Title: Homo sapiens PRMT9 (Protein arginine N-methyltransferase 9)

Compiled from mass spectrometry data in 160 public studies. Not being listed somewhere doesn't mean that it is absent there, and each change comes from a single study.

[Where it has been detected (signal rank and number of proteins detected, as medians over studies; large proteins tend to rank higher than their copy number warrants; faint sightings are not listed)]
- OV81.2 cells — no. 570 of 7200 (1 study)
- OV231 cells — no. 710 of 7200 (1 study)
- temporal cortex — no. 620 of 5300 (1 study)
- HMy2.C1R cells — no. 1200 of 7700 (1 study)
- PEO1 cells — no. 1200 of 6300 (1 study)
- testis — no. 1500 of 5700 (1 study)
- THP-1 macrophages — no. 2500 of 5900 (2 studies, 1500 to 3500)
- OVCAR-8 cells — no. 2700 of 6600 (1 study)
- ovarian tumor — no. 3200 of 8900 (1 study)
- hTERT RPE-1 cells — no. 3100 of 7800 (2 studies, 1900 to 4400)
- iPSC-derived midbrain progenitor cells — no. 3000 of 6700 (1 study)
- MM.1S cells — no. 3400 of 8300 (1 study)
- prostate tumor orthograft (Homo sapiens with Mus musculus) — no. 2100 of 3100 (1 study)
- OVCAR-3 cells — no. 3800 of 8700 (2 studies, 870 to 6700)
- iPSC-derived cardiomyocytes — no. 3300 of 6500 (1 study)
- THP-1 macrophages (Homo sapiens with Vaccinia virus) — no. 3500 of 7200 (1 study)
- telencephalic organoids — no. 3300 of 5900 (1 study)
- JJN-3 cells — no. 4000 of 8400 (1 study)
- BT-20 cells — no. 3900 of 8100 (1 study)
- NALM-6 cells — no. 3900 of 8100 (1 study)
- D283 Med cells — no. 4300 of 9600 (1 study)
- SNU-C5 cells (Homo sapiens with Escherichia coli) — no. 4200 of 9100 (1 study)
- urothelial cells — no. 3800 of 7500 (1 study)
- IGROV1 cells — no. 3200 of 5200 (1 study)
- SNU-C5 cells — no. 4000 of 8000 (1 study)
- K562 cells — no. 3900 of 7300 (5 studies, 1900 to 4500)
- induced neurons — no. 4000 of 7800 (2 studies, 3100 to 4900)
- iPSC-derived retinal pigment epithelium — no. 3900 of 7600 (1 study)
- IMR-90 cells — no. 4000 of 7500 (1 study)
- Jurkat cells — no. 4000 of 7500 (5 studies, 2900 to 6000)
- urothelial cells (Homo sapiens with BK polyomavirus) — no. 4000 of 7500 (1 study)
- lymphoma cell lines — no. 4400 of 9100 (1 study)
- cervical squamous cell carcinoma cells — no. 3700 of 6300 (1 study)
- CD34+ hematopoietic stem/progenitor cells — no. 3900 of 7000 (1 study)
- HL-60 cells — no. 3600 of 5900 (1 study)
- 22Rv1 cells — no. 3400 of 5100 (1 study)
- renal proximal tubular epithelial cells — no. 4100 of 7500 (1 study)
- MEL202 R625G-DEG cells — no. 4200 of 7900 (1 study)
- mesangial cells — no. 3900 of 6800 (1 study)
- Ramos cells — no. 3900 of 6700 (2 studies, 3300 to 4600)
- LM2 cells — no. 4200 of 7400 (1 study)
- renal proximal tubular epithelial cells (Homo sapiens with BK polyomavirus) — no. 4200 of 7500 (1 study)
- GP2d cells — no. 3800 of 6200 (1 study)
- BT-549 cells — no. 4200 of 7500 (1 study)
- LNCaP cells — no. 4300 of 7600 (2 studies, 4100 to 4500)
- SH-SY5Y cells — no. 4700 of 8900 (6 studies, 2600 to 6200)
- MCF7 cells — no. 4400 of 7800 (3 studies, 4200 to 4800)
- LS180 cells — no. 5200 of 11000 (1 study)
- HAP1 cells — no. 4300 of 7200 (7 studies, 760 to 5200)
- SNU-423 cells — no. 4100 of 6600 (1 study)
- SEM cells — no. 4600 of 8100 (1 study)
- iPSC-derived astrocytes (Homo sapiens with JC polyomavirus) — no. 4500 of 7600 (1 study)
- T-ALL cells — no. 4500 of 7500 (1 study)
- glioblastoma cells — no. 4400 of 7200 (1 study)
- KBM-7 cells — no. 4500 of 7500 (1 study)
- embryonic stem cells — no. 5000 of 9300 (2 studies, 4700 to 5300)
- LP-1 cells — no. 4700 of 8100 (1 study)
- RKO cells — no. 4400 of 7300 (1 study)
- HEK293T cells — no. 4800 of 8300 (8 studies, middle half 4000 to 5800)
- OCI-Ly1 cells — no. 4700 of 7900 (1 study)
- embryoid bodies — no. 4500 of 7200 (1 study)
- OPM-2 cells — no. 4800 of 8100 (1 study)
- bone marrow mesenchymal stem cells — no. 4500 of 7100 (1 study)
- RC-K8 cells — no. 4700 of 7800 (1 study)
- DLD-1 cells — no. 4700 of 7800 (4 studies, 1700 to 6600)
- giant cell tumor of bone cells — no. 4500 of 7000 (1 study)
- SaOS-2 cells — no. 4500 of 7000 (1 study)
- colorectal cancer organoids — no. 4300 of 6200 (1 study)
- PC-3 cells — no. 5100 of 9000 (1 study)
- iPSC-derived neuronal cells — no. 4700 of 7600 (1 study)
- ovarian clear cell carcinoma cells — no. 4200 of 6100 (1 study)
- VCaP cells — no. 4600 of 7100 (1 study)
- 1321N1 cells — no. 5700 of 11000 (1 study)
- NCI-H929 cells — no. 5100 of 8500 (1 study)
- induced pluripotent stem cells — no. 5000 of 8000 (7 studies, 4500 to 6000)
- Hep3B2.1-7 cells — no. 4500 of 6600 (1 study)
- Ishikawa cells — no. 4600 of 6800 (1 study)
- HFFF-TERT fibroblasts (Homo sapiens with Human betaherpesvirus 5) — no. 5000 of 7800 (1 study)
- MDA-MB-231 cells — no. 5500 of 9300 (5 studies, 1900 to 6400)
- TIG-3 cells — no. 4700 of 6700 (1 study)
- HEK293 cells — no. 5100 of 7900 (10 studies, middle half 3700 to 5800)
- osteoblasts — no. 4900 of 7100 (1 study)
- foreskin fibroblasts — no. 5500 of 9000 (1 study)
- 293T cells (Homo sapiens with Severe acute respiratory syndrome coronavirus 2) — no. 5100 of 7600 (1 study)
- 293T cells — no. 5100 of 7600 (1 study)
- osteosarcoma cells — no. 4900 of 7100 (1 study)
- BT-474 cells — no. 5200 of 8000 (2 studies, 3900 to 6600)
- SUM159PT cells — no. 5000 of 7200 (1 study)
- mesenchymal stem cells — no. 5100 of 7500 (1 study)
- fibroblasts (Homo sapiens with Murine respirovirus) — no. 5000 of 7300 (1 study)
- A375 cells — no. 5500 of 8600 (2 studies, 5400 to 5500)
- fibroblasts — no. 5000 of 7300 (1 study)
- hESC-derived organoids — no. 5000 of 7200 (1 study)
- Huh7 cells — no. 6100 of 10000 (2 studies, 5900 to 6200)
- mobilized peripheral blood CD34+ cells — no. 5500 of 8300 (1 study)
- A549 cells (Homo sapiens with Influenza A virus) — no. 5600 of 8800 (2 studies, 5200 to 6000)
- Mast97 cells — no. 5700 of 8700 (1 study)
- kidney tubular epithelial cells — no. 5900 of 9200 (1 study)
- HCT116 cells — no. 6100 of 9900 (2 studies, 5900 to 6300)
- SW620 cells — no. 5500 of 7900 (1 study)
- KYSE-270 cells — no. 5600 of 8300 (1 study)
- trophectoderm-like cells — no. 5700 of 8600 (1 study)
- HT-1080 cells — no. 5800 of 8900 (1 study)
- lung — no. 6100 of 9800 (2 studies, 4800 to 7400)
- HUVEC — no. 5700 of 8500 (1 study)
- aortic endothelial cells — no. 5800 of 8600 (1 study)
- SK-MEL-28 cells — no. 6500 of 11000 (1 study)
- lung endothelial cells — no. 5900 of 8500 (1 study)
- brain endothelial cells — no. 5900 of 8500 (1 study)
- NCI-H660 cells — no. 6300 of 9500 (1 study)
- Merkel cell carcinoma xenograft tumor (Homo sapiens with Mus musculus) — no. 6800 of 11000 (1 study)
- HepG2 cells — no. 6300 of 9000 (2 studies, 5900 to 6700)
- head and neck squamous cell carcinoma tumor — no. 6400 of 9200 (1 study)

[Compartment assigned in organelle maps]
- cytosol — HEK293 cells, SGBS adipocytes, SGBS preadipocytes

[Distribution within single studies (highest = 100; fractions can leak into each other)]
- BT-20 cells 100, HCC1419 cells 80, CAL-51 cells 72, HCC38 cells 64, down to SUM149PT cells 43

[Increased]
- human 22Rv1 prostate cancer cells vs human RWPE-1 benign prostate epithelial cells; 22Rv1 prostate cancer cells vs benign RWPE-1 cells, both in MEM: 1.9-fold (n=3)
- cultured human cells; FBL knockdown vs scrambled control, 96 h: 1.4-fold (n=3)
- FACS-sorted erythroid cells from in vitro differentiation of human CD34+ hematopoietic stem and progenitor cells; orthochromatic stage vs polychromatophilic stage: 2.2-fold (n=4)
- patient-derived GNS166 glioma stem cells cultured as adherent neural stem cell cultures; 5 µM FRB44 vs untreated: 1.7-fold (n=4)
- patient-derived GNS166 glioma stem cells cultured as adherent neural stem cell cultures; 5 µM FRB56 vs untreated: 1.6-fold (n=4)
- human HEK293 wild-type cells; hypoxia (1% O2, 1 week) vs normoxia (21% O2): 1.8-fold (n=3)
- NP-40-soluble fraction of human IMR90 lung fibroblasts; replicative senescent vs proliferative: 1.7-fold (n=4)
- H9 human embryonic stem cells differentiating into induced neurons by NGN2 induction; day 4 vs day 0 of neuronal differentiation: 1.4-fold (n=2)
- H9 human embryonic stem cells differentiating into induced neurons by NGN2 induction; day 8 vs day 0 of neuronal differentiation: 1.4-fold (n=2)
- H9 human embryonic stem cells differentiating into induced neurons by NGN2 induction; day 10 vs day 0 of neuronal differentiation: 1.4-fold (n=2)
- human K029A melanoma cells; chronic BRAF-inhibitor resistant vs parental, both DMSO-treated: 1.7-fold (n=3)
- human LNCaP prostate cancer cells vs human RWPE-1 benign prostate epithelial cells; LNCaP prostate cancer cells vs benign RWPE-1 cells, both in MEM: 1.6-fold (n=3)
- human MCF-7 breast cancer cells FACS-sorted from 3D spheroids; co-culture with neural progenitor cells vs spheroids alone: 1.5-fold (n=4)
- human PaTu-8902 pancreatic cancer cells; 5 uM brequinar (7 days) vs DMSO: 1.4-fold (n=3)
- human PC3 prostate cancer cells vs human RWPE-1 benign prostate epithelial cells; PC3 prostate cancer cells vs benign RWPE-1 cells, both in MEM: 1.7-fold (n=3)
- human ReNcell neural stem cells differentiated into neurons; day 8 vs day 0 of neuronal induction, 2D culture: 1.3-fold (n=2)
- human THP-1 leukemia cells; ERAP1 inhibitor compound 3 (10 µM, 6 days) vs DMSO control: 2.9-fold (n=3)

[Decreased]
- human ASC/TERT1 adipose-derived mesenchymal stem cells carrying an empty vector; osteogenic induction for 14 days vs growth medium (day 0), mock control cells: 1.7-fold (n=3)
- primary B cells isolated from human peripheral blood and cultured; EBV infection (4 days) vs uninfected: 1.3-fold (n=3)
- 10-week cortical organoids differentiated from human induced pluripotent stem cells vs human induced pluripotent stem cells (UCLiOO017-A-1 line); cortical organoids (IDMA medium) vs undifferentiated iPSCs: 1.7-fold (n=3)
- FACS-sorted erythroid cells from in vitro differentiation of human CD34+ hematopoietic stem and progenitor cells; polychromatophilic stage vs late basophilic stage: 1.7-fold (n=4)
- human HEK293T cells; chronic heat stress 39 °C for 1 day vs 37 °C, wild type: 1.7-fold (n=3)
- human HEK293T cells; chronic heat stress 39 °C for 4 days vs 37 °C, wild type: 3.2-fold (n=3)
- human HEK293T cells; chronic heat stress 39 °C for 1 day vs 37 °C, Hsp90α knockout: 1.6-fold (n=3)
- human HEK293T cells; chronic heat stress 39 °C for 4 days vs 37 °C, Hsp90α knockout: 3.2-fold (n=3)
- human HEK293T cells; chronic heat stress 39 °C for 4 days vs 37 °C, Hsp90β knockout: 2.2-fold (n=3)
- human HMC3 microglial cells; narciclasine (24 h) vs DMSO: 2.6-fold (n=3)
- human HMC3 microglial cells; Torin2 (24 h) vs DMSO: 2-fold (n=3)
- human induced pluripotent stem cells differentiated into keratinocytes in culture; day 17 of differentiation vs day 0: 1.5-fold (n=5)
- human KOLF2.1J iPSCs differentiated into neurons in culture; day 14 of neuronal differentiation vs undifferentiated iPSCs: 1.8-fold (n=5)
- human Ff-I01 iPSCs differentiated into hepatocyte-like cells in 2D culture; day 7 of differentiation vs day 0 iPSCs: 1.5-fold (n=3)
- human Ff-I01 iPSCs differentiated into hepatocyte-like cells in 2D culture; day 11 of differentiation vs day 0 iPSCs: 1.5-fold (n=3)
- human Ff-I01 iPSCs differentiated into hepatocyte-like cells in 2D culture; day 13 of differentiation vs day 0 iPSCs: 1.8-fold (n=3)
- human Ff-I01 iPSCs differentiated into hepatocyte-like cells in 2D culture; day 17 of differentiation vs day 0 iPSCs: 2.6-fold (n=2)
- human Ff-I01 iPSCs differentiated into hepatocyte-like cells in 2D culture; day 21 of differentiation vs day 0 iPSCs: 1.8-fold (n=3)
- pancreatic cells differentiated in vitro from human embryonic stem cell line HUES8; day 59 duct-like organoids vs day 13 pancreatic progenitors: 1.3-fold (n=3)

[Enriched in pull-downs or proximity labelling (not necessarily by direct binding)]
- streptavidin pull-downs from human HEK293 T-REx cells with doxycycline-inducible V5-TurboID fusions; MEK1-TurboID vs GFP-TurboID control, both with doxycycline and biotin: 2.1-fold (n=3)
- Strep-Tactin pull-downs from human HEK293T whole cell extract; Strep-tagged ubiquitin pull-down vs empty beads: quantified only in Ub wild type (n=3)
- streptavidin pull-downs of biotinylated proteins from human HEK293T cells expressing BioID-Myc constructs; BioID-Myc-EYA4 pull-down vs BioID-Myc alone: 6.7-fold (n=4)
- anti-FLAG pull-downs from human Huh7 cells expressing FLAG-tagged dengue virus envelope protein; wild-type envelope pull-down vs control pull-down: quantified only in Huh7 WT E (n=3)
- anti-FLAG pull-downs from human Huh7 cells expressing FLAG-tagged dengue virus envelope protein; E273T envelope pull-down vs control pull-down: quantified only in Huh7 E273T (n=3)

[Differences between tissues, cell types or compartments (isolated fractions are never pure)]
- Homo sapiens CD4+ T cells; nucleus vs cytosol, resting cells: 2.2-fold lower (n=3)
- Homo sapiens CD4+ T cells; membrane/organelle fraction vs cytosol, resting cells: 1.4-fold lower (n=3)

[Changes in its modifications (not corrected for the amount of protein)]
- Y364 phosphorylation (Q6P2P2): human PANC-1 pancreatic carcinoma cells; vvDD-IL2 vaccinia virus infection vs mock: 1.4-fold higher (n=4)